== CL 18:1_18:1_18:1_20:3 ==

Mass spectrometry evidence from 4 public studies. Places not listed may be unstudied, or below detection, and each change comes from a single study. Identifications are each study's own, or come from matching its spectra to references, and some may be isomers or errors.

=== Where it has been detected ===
- right ventricle (Ovis aries)  2 studies
- A549 cells (Homo sapiens)  1 study
- A549 cells (Homo sapiens with Rickettsia parkeri)  1 study
- adrenal gland (Mus musculus)  1 study